Probable ATP-dependent 6-phosphofructokinase (PFI0755c), Plasmodium falciparum

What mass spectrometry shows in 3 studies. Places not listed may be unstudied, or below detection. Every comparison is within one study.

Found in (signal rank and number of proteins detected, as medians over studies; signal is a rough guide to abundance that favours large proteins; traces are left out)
- gametocytes [no. 140 of 2400 (1 study)]

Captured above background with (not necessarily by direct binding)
- anti-GFP pull-downs from cytosol of Plasmodium falciparum 3D7-infected red blood cells | clathrin heavy chain-GFP pull-down vs untagged wild-type control pull-down | quantified only in CHC-GFP (n=2)
- streptavidin pull-downs from schizont-stage Plasmodium falciparum NF54 parasites cultured in human erythrocytes | PfSAMS-GFP-BirA pull-down vs wild-type NF54 control pull-down | 2.6x (n=3)